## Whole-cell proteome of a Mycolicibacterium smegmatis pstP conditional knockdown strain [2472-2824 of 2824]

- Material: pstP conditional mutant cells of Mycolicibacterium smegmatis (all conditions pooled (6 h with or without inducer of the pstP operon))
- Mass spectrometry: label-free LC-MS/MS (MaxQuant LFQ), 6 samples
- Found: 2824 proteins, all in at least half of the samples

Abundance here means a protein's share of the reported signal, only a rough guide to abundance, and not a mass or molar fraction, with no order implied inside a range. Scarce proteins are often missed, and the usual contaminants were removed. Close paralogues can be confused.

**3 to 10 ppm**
araB (Ribulokinase); cadI (Cadmium inducible protein cadi); cdd (Cytidine deaminase); cobQ (Cobyric acid synthase); cysT (Sulfate ABC transporter, permease protein CysT); dinB (DNA polymerase IV); echA20 (Enoyl-CoA hydratase); echA4 (Enoyl-CoA hydratase); echA7 (Enoyl-CoA hydratase); fadA5 (Acetyl-CoA acetyltransferase); fni (Isopentenyl-diphosphate delta-isomerase); glnH (Bacterial extracellular solute-binding protein, family protein 3); hypC (Hydrogenase assembly chaperone HypC/HupF); hypD (Hydrogenase expression/formation protein HypD); irtA (Mycobactin import ATP-binding/permease protein IrtA); kgtP (Dicarboxylic acid transport integral membrane protein KgtP); kshB (3-ketosteroid-9-alpha-monooxygenase, ferredoxin reductase component); lerI (L-erythrulose-1-phosphate isomerase); lnt (Apolipoprotein N-acyltransferase); mbtN (Acyl-CoA dehydrogenase FadE14); mce2B (MCE-family protein MCE1b); mce4A (Virulence factor Mce family protein); menJ (Menaquinone reductase).
mimG (Chaperonin-like protein MimG); mmpL (MmpL); mraY (Phospho-N-acetylmuramoyl-pentapeptide-transferase); MSMEG_0004 (UPF0232 protein MSMEG_0004/MSMEI_0006); MSMEG_0015 (Ferric enterobactin ABC transporter, ATP-binding protein FepC); MSMEG_0022 (L-ornithine 5-monooxygenase); MSMEG_0105 (DNA-binding response regulator, LuxR family protein); MSMEG_0126 (Mandelate racemase/muconate lactonizing enzyme); MSMEG_0141 (Conserved MCE associated transmembrane protein); MSMEG_0143 (Conserved MCE associated membrane protein); MSMEG_0155 (Transcriptional regulator); MSMEG_0209 (Ribonuclease inhibitor); MSMEG_0259 (Enoyl-CoA hydratase/isomerase); MSMEG_0302 (Esterase LipO); MSMEG_0321 (Transcriptional regulator); MSMEG_0503 (DeoR-family protein transcriptional regulator); MSMEG_0509 (DeoR-family transcriptional regulator); MSMEG_0523 (DNA-binding protein); MSMEG_0535 (GntR-family protein transcriptional regulator); MSMEG_0540 (FMN-binding negative transcriptional regulator); MSMEG_0586 (Stas domain, putative); MSMEG_0656 (Transcriptional regulator, TetR family protein); MSMEG_0669 (Uncharacterized protein).
MSMEG_0670 (FAD dependent oxidoreductase); MSMEG_0684 (Aldehyde oxidase and xanthine dehydrogenase molybdopterin binding protein); MSMEG_0685 (Molybdopterin dehydrogenase, FAD-binding protein); MSMEG_0686 ((2Fe-2S)-binding protein); MSMEG_0697 (Integral membrane protein); MSMEG_0731 (Adenylate cyclase); MSMEG_0828 (Immunogenic protein MPT63); MSMEG_0857 (Uncharacterized protein); MSMEG_0874 (Transcriptional regulator, GntR family protein); MSMEG_0883 (Amidohydrolase family protein); MSMEG_0892 (Conserved secreted protein); MSMEG_0942 (DAGKc domain-containing protein); MSMEG_1008 (2-isopropylmalate synthase LeuA allosteric (dimerisation) domain-containing protein); MSMEG_1025 (TetR-family protein transcriptional regulator); MSMEG_1026 (Putative acetyltransferase); MSMEG_1067 (Glyoxalase/bleomycin resistance protein/dioxygenase); MSMEG_1068 (Regulatory protein); MSMEG_1120 (Nitrilase/cyanide hydratase and apolipoprotein N-acyltransferase); MSMEG_1138 (Alcohol dehydrogenase); MSMEG_1195 (Agglutinin receptor); MSMEG_1199 (Conserved integral membrane protein); MSMEG_1217 (ABC-type transport system ATP-binding protein I); MSMEG_1248 (Uncharacterized protein).
MSMEG_1262 (Uncharacterized protein); MSMEG_1269 (Diadenosine tetraphosphatase and related serine/threonine protein phosphatase); MSMEG_1317 (Transcriptional regulator); MSMEG_1360 (Endonuclease/exonuclease/phosphatase); MSMEG_1369 (LacI-family protein transcriptional regulator); MSMEG_1371 (Phosphomannose isomerase-like protein); MSMEG_1379 (FAD dependent oxidoreductase domain-containing protein); MSMEG_1380 (Transcriptional regulator); MSMEG_1394 (Conserved transmembrane protein); MSMEG_1411 (Universal stress protein family protein); MSMEG_1414 (Amidinotransferase); MSMEG_1418 (RNA polymerase ECF-type sigma factor); MSMEG_1477 (Major facilitator superfamily protein); MSMEG_1481 (Putative S-adenosyl-L-methionine-dependent methyltransferase MSMEG_1481/MSMEI_1445); MSMEG_1486 (RNA polymerase sigma-70 factor); MSMEG_1493 (GAF sensor signal transduction histidine kinase); MSMEG_1502 (ABC transporter, ATP-binding protein); MSMEG_1540 (ATP-dependent RNA helicase); MSMEG_1600 (Anti-sigma-D factor RsdA sigma factor binding region domain-containing protein); MSMEG_1611 (Putative transcriptional regulatory protein); MSMEG_1638 (Roadblock/LC7 domain protein); MSMEG_1639 (Uncharacterized protein); MSMEG_1705 (ABC transporter (ATP-binding protein)).
MSMEG_1742 (Oxidoreductase); MSMEG_1743 (Fatty acid desaturase); MSMEG_1745 (TetR-family transcriptional regulator); MSMEG_1775 (Cytochrome P450); MSMEG_1790 (Rho termination factor-like N-terminal domain-containing protein); MSMEG_1806 (MobA-like NTP transferase domain-containing protein); MSMEG_1817 (Conserved transmembrane protein); MSMEG_1842 (Transcriptional regulator, TetR family protein); MSMEG_1889 (Ribosome small subunit-dependent GTPase RsgA); MSMEG_1896 (Acetyl-CoA acetyltransferase); MSMEG_1902 (LysR-type transcriptional regulator); MSMEG_1928 (Protein serine/threonine phosphatase); MSMEG_1942 (Integral membrane protein); MSMEG_1985 (LysR family regulatory protein); MSMEG_2087 (MscS Mechanosensitive ion channel); MSMEG_2106 (Putative transcriptional regulator); MSMEG_2142 (Gp36 protein); MSMEG_2224 (Acetyl-CoA C-acyltransferase); MSMEG_2246 (Mycothiol-dependent maleylpyruvate isomerase metal-binding domain-containing protein); MSMEG_2343 (Methylesterase); MSMEG_2344 (Dehydrogenase); MSMEG_2370 (DoxX subfamily protein, putative); MSMEG_2453 (Transcriptional regulator, GntR family).
MSMEG_2465 (Adenine deaminase); MSMEG_2470 (Acyl-CoA thioesterase); MSMEG_2475 (Aldo/keto reductase); MSMEG_2490 (Decarboxylase); MSMEG_2492 (D-lactate dehydrogenase); MSMEG_2496 (D-isomer specific 2-hydroxyacid dehydrogenase NAD-binding protein); MSMEG_2531 (GntR family protein transcriptional regulator); MSMEG_2535 (Dehydrogenase/reductase SDR family protein member 10); MSMEG_2582 (Uncharacterized protein); MSMEG_2632 (Methyltransferase type 11); MSMEG_2643 (DUF1802 family protein); MSMEG_2644 (Putative hydrolase); MSMEG_2661 (Lipoprotein); MSMEG_2682 (Transcriptional regulator); MSMEG_2697 (DUF5313 domain-containing protein); MSMEG_2719 (Hydrogen:quinone oxidoreductase); MSMEG_2733 (Uncharacterized protein); MSMEG_2895 (Short chain oxidoreductase); MSMEG_2924 (Permease binding-protein component); MSMEG_2973 (Peptidyl-prolyl cis-trans isomerase); MSMEG_3016 (Transglutaminase family protein); MSMEG_3063 (LemA protein); MSMEG_3091 (Ribose transport ATP-binding protein RbsA).
MSMEG_3170 (Conserved domain protein); MSMEG_3181 (Polyketide cyclase / dehydrase and lipid transport); MSMEG_3187 (Putative acyltransferase domain protein); MSMEG_3193 (TetR family transcriptional regulator); MSMEG_3244 (Uncharacterized protein); MSMEG_3297 (Transcriptional regulator, CadC); MSMEG_3301 (Luciferase-like protein); MSMEG_3302 (Short-chain dehydrogenase/reductase SDR); MSMEG_3304 (Succinate semialdehyde dehydrogenase); MSMEG_3319 (Repressor protein); MSMEG_3332 (TetR-family transcriptional regulator); MSMEG_3360 (Transcriptional regulator, TetR family); MSMEG_3384 (Isoflavone reductase); MSMEG_3424 (S-adenosyl-L-methionine-dependent methyltransferase); MSMEG_3435 (ParD-like antitoxin of type II toxin-antitoxin system); MSMEG_3442 (Cyclohexadienyl dehydratase); MSMEG_3452 (TetR family protein transcriptional regulator); MSMEG_3459 (Transmembrane protein); MSMEG_3477 (Cell wall-associated hydrolases (Invasion-associated proteins)); MSMEG_3493 (Putative secreted protein); MSMEG_3520 (TetR-family protein transcriptional regulator); MSMEG_3525 (Transcriptional regulator, XRE family); MSMEG_3527 (Putative HTH-type transcriptional regulator).
MSMEG_3577 (Calpastatin); MSMEG_3581 (FabG protein); MSMEG_3606 (DeoR (Transcriptional regulator)); MSMEG_3615 (Zinc-binding alcohol dehydrogenase family protein); MSMEG_3649 (DUF881 domain-containing protein); MSMEG_3652 (CDP-diacylglycerol-glycerol-3-phosphate); MSMEG_3656 (ABC transporter, permease/ATP-binding protein); MSMEG_3660 (Nitroreductase family deazaflavin-dependent oxidoreductase); MSMEG_3674 (PASTA domain-containing protein); MSMEG_3678 (Uncharacterized protein); MSMEG_3684 (Nuclear transport factor 2 (NTF2) domain family protein); MSMEG_3765 (TetR-family transcriptional regulator); MSMEG_3786 (D-amino acid deaminase); MSMEG_3807 (TetR-type regulator); MSMEG_3838 (Integral membrane protein); MSMEG_3844 (Lipid-transfer protein); MSMEG_3909 (Mycobacterium tuberculosis paralogous family 11); MSMEG_3917 (Uncharacterized protein); MSMEG_3976 (DNA-binding protein); MSMEG_4014 (Amidase, hydantoinase/carbamoylase); MSMEG_4059 (Haloacid dehalogenase, type II); MSMEG_4072 (ISMsm5, transposase); MSMEG_4076 (Acyl-CoA dehydrogenase).
MSMEG_4113 (Acyl-CoA dehydrogenase); MSMEG_4118 (Acyl-CoA dehydrogenase); MSMEG_4145 (Cupin 2 protein); MSMEG_4174 (IclR family regulatory protein); MSMEG_4212 (Transcriptional regulatory protein); MSMEG_4243 (Serine/threonine-protein kinase PK-1); MSMEG_4304 (Regulatory protein); MSMEG_4311 (SURF1-like protein); MSMEG_4354 (Dipeptide-binding protein of ABC transport system); MSMEG_4360 (Putative secreted protein); MSMEG_4368 (Putative regulatory protein, FmdB family protein); MSMEG_4488 (Hydrolase, nudix family protein); MSMEG_4524 (Anthranilate synthase component I); MSMEG_4582 (VWA containing CoxE-like protein); MSMEG_4599 (Uncharacterized protein); MSMEG_4622 (TetR family transcriptional regulator); MSMEG_4649 (Phytanoyl-CoA dioxygenase); MSMEG_4702 (ABC-type transporter, permease components); MSMEG_4714 (MoaC domain protein); MSMEG_4719 (Peptidase S9, prolyl oligopeptidase); MSMEG_4740 (Glycosyltransferase family protein 28); MSMEG_4765 (Transcriptional regulator, MerR family protein); MSMEG_4779 (Probable regulatory protein).
MSMEG_4834 (L-carnitine dehydratase/bile acid-inducible protein F); MSMEG_4902 (Beta-lactamase-like protein); MSMEG_4922 (ATP/GTP-binding protein); MSMEG_4924 (Adenylate cyclase); MSMEG_4989 (Sensor histidine kinase); MSMEG_5021 (Alcohol dehydrogenase GroES domain protein); MSMEG_5046 (Drug resistance transporter EmrB/QacA subfamily); MSMEG_5074 (Probable transcriptional regulatory protein); MSMEG_5090 (Uncharacterized protein); MSMEG_5116 (DUF309 domain-containing protein); MSMEG_5158 (Sensor histidine kinase); MSMEG_5189 (NAD-dependent epimerase/dehydratase); MSMEG_5237 (Conserved membrane protein); MSMEG_5306 (Transcriptional regulatory protein); MSMEG_5319 (Alkyl hydroperoxide reductase AhpD); MSMEG_5330 (Glutamine-fructose-6-phosphate transaminase (Isomerizing)); MSMEG_5374 (Glutamate--ammonia ligase); MSMEG_5457 (Shikimate 5-dehydrogenase); MSMEG_5469 (Acetyltransferase, GNAT family protein); MSMEG_5566 (Transcriptional regulator); MSMEG_5586 (Dihydrodipicolinate reductase); MSMEG_5591 (Replication protein); MSMEG_5594 (Ferredoxin-dependent glutamate synthase).
MSMEG_5632 (Oxidoreductase, short chain dehydrogenase/reductase family protein); MSMEG_5644 (Membrane protein); MSMEG_5667 (Oxidoreductase); MSMEG_5673 (TetR-family transcriptional regulator); MSMEG_5679 (Putative DNA-binding protein); MSMEG_5682 (p-aminobenzoate N-oxygenase AurF); MSMEG_5843 (DUF1707 domain-containing protein); MSMEG_5854 (Transcriptional regulator, TetR family protein); MSMEG_5858 (3-oxoacyl-[acyl-carrier-protein] reductase); MSMEG_5862 (Short chain dehydrogenase); MSMEG_5865 (Nuclear transport factor 2 family protein); MSMEG_5886 (Enoyl-CoA hydratase); MSMEG_5890 (Uncharacterized protein); MSMEG_5930 (Sulfotransferase); MSMEG_6004 (2-nitropropane dioxygenase NPD); MSMEG_6027 (Major facilitator superfamily protein MFS_1); MSMEG_6032 (Transcriptional regulator, TetR family protein); MSMEG_6088 (Phosphoglycerate mutase); MSMEG_6099 (Probable conserved transmembrane protein rich in alanine); MSMEG_6107 (Limonene 1,2-monooxygenase); MSMEG_6130 (Putative two-component system sensor kinase); MSMEG_6176 (2-dehydro-3-deoxy-6-phosphogalactonate aldolase); MSMEG_6194 (Beta-lactamase related protein).
MSMEG_6217 (Conserved membrane protein); MSMEG_6218 (Secreted protein); MSMEG_6224 (Carotenoid oxygenase); MSMEG_6226 (Transcriptional regulator PadR-like protein); MSMEG_6240 (VWA containing CoxE-like protein); MSMEG_6267 (Thiocyanate hydrolase gamma subunit); MSMEG_6281 (N-acetylmuramoyl-L-alanine amidase); MSMEG_6292 (Transcription elongation factor); MSMEG_6424 (Probable conserved transmembrane protein); MSMEG_6430 (Uncharacterized protein); MSMEG_6432 (DUF955 domain-containing protein); MSMEG_6469 (DUF427 domain-containing protein); MSMEG_6492 (GAF domain protein, putative); MSMEG_6508 (MarR family transcriptional regulator); MSMEG_6526 (Pyridoxamine 5-phosphate oxidase family protein); MSMEG_6547 (Amidohydrolase); MSMEG_6594 (Amino acid ABC transporter, permease protein, 3-TM region, His/Glu/Gln/Arg/opine); MSMEG_6615 (Dithiol-disulfide isomerase); MSMEG_6617 (NUDIX hydrolase); MSMEG_6627 (Nitroreductase); MSMEG_6645 (2-methylcitrate dehydratase 1); MSMEG_6731 (Transcriptional regulator, TetR family); MSMEG_6800 (Phosphoribulokinase/uridine kinase).
MSMEG_6803 (Monosaccharide-transporting ATPase); MSMEG_6815 (Secreted protein); MSMEG_6859 (Oxidoreductase); MSMEG_6902 (Putative membrane protein); mutT2 (CTP pyrophosphohydrolase); nadB (L-aspartate oxidase); nadD (Probable nicotinate-nucleotide adenylyltransferase); octT (Diglucosylglycerate octanoyltransferase); pccB-1 (Acetyl-/propionyl-CoA carboxylase beta subunit accD2); pgsA (Phosphatidylinositol phosphate synthase); pntAa (Alanine dehydrogenase/pyridine nucleotide transhydrogenase); rbsR (LacI-family transcriptional regulator); rhaI (L-rhamnose isomerase); ripA (Peptidoglycan endopeptidase RipA); sigD (Alternative RNA polymerase sigma-D factor, SigD); sigE (ECF RNA polymerase sigma factor SigE); tag (DNA-3-methyladenine glycosylase); tatC (Sec-independent protein translocase protein TatC); tilS (tRNA(Ile)-lysidine synthase); whiB1 (Transcriptional regulator WhiB); whiB2 (Transcriptional regulator WhiB2).

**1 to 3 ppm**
eltP (Erythritol/L-threitol-binding protein); ethR (HTH-type transcriptional regulator EthR); fadD35 (Acyl-CoA synthase); MSMEG_0207 (MarR-family protein transcriptional regulator); MSMEG_0296 (Transcriptional regulator, MarR family); MSMEG_0305 (Acyltransferase domain protein); MSMEG_0424 (Hsp20/alpha crystallin family protein); MSMEG_0561 (Putative TetR family protein receptor protein); MSMEG_0662 (Polyamine-transporting ATPase); MSMEG_0821 (Glutamyl-tRNA(Gln) amidotransferase subunit A).
MSMEG_1154 (Formyl-coenzyme A transferase); MSMEG_1261 (Uncharacterized protein); MSMEG_1542 (Transcriptional regulator); MSMEG_1581 (SnoaL-like domain-containing protein); MSMEG_1620 (Uncharacterized protein); MSMEG_1625 (Amino acid permease-associated); MSMEG_1728 (ISMsm1, transposase orfA); MSMEG_1870 (ADP-ribosyltransferse); MSMEG_1903 (Caib/baif family protein); MSMEG_2011 (Transcriptional regulator LacI family).
MSMEG_2191 (Acyl-CoA dehydrogenase); MSMEG_2248 (Two-component system sensor kinase); MSMEG_2347 (Phytoene dehydrogenase); MSMEG_2772 (Amino acid permease); MSMEG_2978 (ABC transporter ATP-binding protein); MSMEG_2988 (Carbon-nitrogen hydrolase family protein); MSMEG_3017 (Uncharacterized protein); MSMEG_3346 (Putative hydroxyacid aldolase); MSMEG_3357 (Metal-dependent phosphohydrolase, HD subdomain); MSMEG_3570 (Integral membrane bound transporter domain-containing protein).
MSMEG_3959 (GntR family transcriptional regulator); MSMEG_4040 (Nitroreductase); MSMEG_4129 (TetR family transcriptional regulator); MSMEG_4211 (Signal transduction histidine kinase regulating citrate/malate metabolism); MSMEG_4469 (Cobalt transport protein); MSMEG_4683 (Putative DNA glycosylase Mb2491c); MSMEG_4735 (Glycosyltransferase family 2 protein); MSMEG_4761 (ABC transporter ATP-binding protein); MSMEG_5166 (Na+/solute symporter); MSMEG_5216 (Glyoxalase family protein).
MSMEG_5569 (Clavaldehyde dehydrogenase); MSMEG_5719 (Monooxygenase FAD-binding protein); MSMEG_5842 (Conserved transmembrane protein); MSMEG_6040 (Secreted protein); MSMEG_6318 (Putative diol dehydratase reactivation protein); MSMEG_6421 (Transcriptional regulator); MSMEG_6481 (Prenyltransferase); MSMEG_6532 (Transcriptional regulator, TetR family); MSMEG_6546 (Transcriptional regulatory protein); MSMEG_6689 (CAIB/BAIF family protein).
scoA (3-oxoacid CoA-transferase, A subunit); yrbE1A (ABC transporter permease).

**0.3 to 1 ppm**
MSMEG_1153 (FAD dependent oxidoreductase); MSMEG_1769 (UsfY protein); MSMEG_5609 (Carotenoid oxygenase); MSMEG_6145 (Uncharacterized protein).